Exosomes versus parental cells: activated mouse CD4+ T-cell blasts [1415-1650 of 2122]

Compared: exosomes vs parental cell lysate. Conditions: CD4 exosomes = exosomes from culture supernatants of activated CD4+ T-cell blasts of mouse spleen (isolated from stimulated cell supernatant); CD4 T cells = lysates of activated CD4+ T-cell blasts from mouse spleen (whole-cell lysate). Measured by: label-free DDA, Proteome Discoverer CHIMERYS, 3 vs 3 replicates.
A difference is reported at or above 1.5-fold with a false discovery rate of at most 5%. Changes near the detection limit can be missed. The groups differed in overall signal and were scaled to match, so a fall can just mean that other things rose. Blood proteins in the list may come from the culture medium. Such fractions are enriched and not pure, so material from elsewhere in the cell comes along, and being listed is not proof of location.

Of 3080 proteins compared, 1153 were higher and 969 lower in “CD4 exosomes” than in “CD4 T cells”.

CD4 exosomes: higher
* Ap2a1 — 4.9-fold
* Rab21 — 4.9-fold
* Itk — 4.9-fold
* Nelfa — 4.8-fold
* Rock1 — 4.8-fold
* Kif20b — 4.8-fold
* Arpc5 — 4.8-fold
* Cdca3 — 4.8-fold
* Mbnl1 — 4.8-fold
* Tm9sf2 — 4.8-fold
* Srpra — 4.8-fold
* Ccm2 — 4.8-fold
* Pex14 — 4.7-fold
* Uap1l1 — 4.7-fold
* Sh3gl1 — 4.7-fold
* Peli1 — 4.7-fold
* Rpl28 — 4.7-fold
* Jak3 — 4.7-fold
* Mtr — 4.7-fold
* Hsd17b4 — 4.6-fold
* Ilk — 4.6-fold
* Trappc4 — 4.6-fold
* Myo9b — 4.6-fold
* Sec61a1 — 4.6-fold
* H2-Q8 — 4.6-fold
* Psmb7 — 4.6-fold
* Scamp3 — 4.6-fold
* Xcl1 — 4.6-fold
* Srsf3 — 4.5-fold
* Srp54 — 4.5-fold
* Bicd2 — 4.4-fold
* Chic2 — 4.4-fold
* Npc1 — 4.4-fold
* Lims1 — 4.4-fold
* Por — 4.4-fold
* Anapc5 — 4.4-fold
* Uba1 — 4.4-fold
* Srsf5 — 4.4-fold
* Fam107b — 4.3-fold
* Cdk17 — 4.3-fold
* Dgka — 4.3-fold
* Cnn2 — 4.3-fold
* Capzb — 4.3-fold
* Sh3bgrl3 — 4.3-fold
* Npc2 — 4.3-fold
* Mdh1 — 4.3-fold
* Fmnl1 — 4.3-fold
* Prpf19 — 4.3-fold
* Ociad1 — 4.3-fold
* Efhd2 — 4.3-fold
* Lasp1 — 4.2-fold
* Ndufs8 — 4.2-fold
* Txk — 4.2-fold
* E2f4 — 4.2-fold
* Csnk1g1 — 4.2-fold
* Arl8a — 4.2-fold
* Itm2a — 4.2-fold
* Eps8 — 4.2-fold
* Mesd — 4.2-fold
* Man2b2 — 4.1-fold
* Il2rb — 4.1-fold
* Ywhah — 4-fold
* Stk38 — 4-fold
* Galnt12 — 4-fold
* Gcn1 — 4-fold
* Asap2 — 4-fold
* Tes — 4-fold
* Was — 3.9-fold
* Nucb1 — 3.9-fold
* Dnajc2 — 3.9-fold
* Mios — 3.9-fold
* Lilrb4a — 3.9-fold
* Rbm39 — 3.9-fold
* Fas — 3.9-fold
* Ywhag — 3.8-fold
* Gatad2b — 3.8-fold
* Ptpn22 — 3.8-fold
* Skap1 — 3.8-fold
* Tex2 — 3.8-fold
* Inpp5d — 3.8-fold
* Fasn — 3.8-fold
* Rasal3 — 3.8-fold
* Gm12250 — 3.8-fold
* Exosc4 — 3.7-fold
* Plaat3 — 3.7-fold
* Chuk — 3.7-fold
* Clybl — 3.7-fold
* Arl6ip5 — 3.7-fold
* Irgm1 — 3.7-fold
* Rps27a — 3.7-fold
* Rab7a — 3.7-fold
* Arhgdib — 3.7-fold
* Lpcat3 — 3.7-fold
* Coro2a — 3.6-fold
* Eif4a2 — 3.6-fold
* Rel — 3.6-fold
* Vps29 — 3.6-fold
* Csrp1 — 3.6-fold
* Ube2m — 3.6-fold
* Stx8 — 3.6-fold
* Mob2 — 3.6-fold
* Arpc5l — 3.6-fold
* Gipc1 — 3.5-fold
* Dhcr7 — 3.5-fold
* Agps — 3.5-fold
* Pkn2 — 3.5-fold
* Map1lc3b — 3.5-fold
* Itgb7 — 3.5-fold
* Mettl13 — 3.5-fold
* Wtap — 3.5-fold
* Lman1 — 3.5-fold
* Fibp — 3.5-fold
* Exoc1 — 3.5-fold
* Clint1 — 3.4-fold
* Srsf7 — 3.4-fold
* Riox2 — 3.4-fold
* Rab6a — 3.4-fold
* Diaph1 — 3.4-fold

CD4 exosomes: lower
* Nipsnap1 — 3.7-fold
* Rfc4 — 3.7-fold
* Rpsa — 3.7-fold
* Polr2c — 3.7-fold
* Nolc1 — 3.7-fold
* Asrgl1 — 3.7-fold
* Ctsb — 3.7-fold
* Ddx17 — 3.7-fold
* Skic8 — 3.7-fold
* Npm3 — 3.7-fold
* Smc2 — 3.6-fold
* Gga1 — 3.6-fold
* Serpinb1a — 3.6-fold
* Kars1 — 3.6-fold
* Cse1l — 3.6-fold
* Snrpf — 3.6-fold
* Psmd5 — 3.6-fold
* Grsf1 — 3.6-fold
* Uba2 — 3.6-fold
* Sec13 — 3.6-fold
* Ube2e1 — 3.6-fold
* Ppil1 — 3.6-fold
* Hnrnpa1 — 3.6-fold
* Tial1 — 3.6-fold
* Mta2 — 3.6-fold
* Ythdf1 — 3.5-fold
* Nampt — 3.5-fold
* Sin3a — 3.5-fold
* Timm10b — 3.5-fold
* Ero1a — 3.5-fold
* Rrm2 — 3.5-fold
* Scarb2 — 3.5-fold
* Fam110a — 3.5-fold
* Wdr26 — 3.5-fold
* Birc2 — 3.5-fold
* Nup214 — 3.5-fold
* Tbl2 — 3.5-fold
* Trrap — 3.5-fold
* Vim — 3.5-fold
* Gpd2 — 3.5-fold
* Lbr — 3.5-fold
* Uqcrc2 — 3.5-fold
* Sfxn1 — 3.4-fold
* Rps10 — 3.4-fold
* Hectd1 — 3.4-fold
* Rps24 — 3.4-fold
* Rcc2 — 3.4-fold
* Grhpr — 3.4-fold
* Aldh2 — 3.4-fold
* Rtcb — 3.4-fold
* Pus1 — 3.4-fold
* Cbfb — 3.4-fold
* Metap1 — 3.4-fold
* Nomo1 — 3.4-fold
* Naxe — 3.3-fold
* Psmc6 — 3.3-fold
* Got2 — 3.3-fold
* Psmb9 — 3.3-fold
* Ak2 — 3.3-fold
* Copz1 — 3.3-fold
* Psmc3 — 3.3-fold
* Polr2h — 3.3-fold
* Rps3 — 3.3-fold
* Eif2s2 — 3.3-fold
* Ostc — 3.3-fold
* Eprs1 — 3.3-fold
* Nmt1 — 3.2-fold
* Etfa — 3.2-fold
* Itpr3 — 3.2-fold
* Hnrnpf — 3.2-fold
* Otub1 — 3.2-fold
* Alyref — 3.2-fold
* Nop56 — 3.2-fold
* Rprd1b — 3.2-fold
* Hnrnpc — 3.2-fold
* Tfip11 — 3.2-fold
* Rps13 — 3.2-fold
* Lars1 — 3.2-fold
* Q9D937 Uncharacterized protein C11orf98 homolog — 3.2-fold
* Acaca — 3.2-fold
* Hnrnpul1 — 3.2-fold
* Pdlim2 — 3.1-fold
* H1-5 — 3.1-fold
* Rangap1 — 3.1-fold
* B4galt1 — 3.1-fold
* Serbp1 — 3.1-fold
* Atp5f1a — 3.1-fold
* Hk1 — 3.1-fold
* Flnb — 3.1-fold
* U2surp — 3.1-fold
* Ncbp2 — 3.1-fold
* Pde12 — 3.1-fold
* Thumpd3 — 3.1-fold
* Prpf3 — 3.1-fold
* Dnpep — 3-fold
* Plcg1 — 3-fold
* Eif2b2 — 3-fold
* Ccdc47 — 3-fold
* Mrps7 — 3-fold
* Asah1 — 3-fold
* Vps35 — 3-fold
* Nudt21 — 3-fold
* Tnpo3 — 3-fold
* Nob1 — 3-fold
* Pspc1 — 3-fold
* Gbp3 — 3-fold
* Ppid — 3-fold
* Usp7 — 3-fold
* Ankfy1 — 3-fold
* Fxr1 — 2.9-fold
* Mcm6 — 2.9-fold
* Add1 — 2.9-fold
* Slc25a20 — 2.9-fold
* Tubb5 — 2.9-fold
* Rwdd1 — 2.9-fold
* Snd1 — 2.9-fold
* Hspd1 — 2.9-fold
* Stag2 — 2.9-fold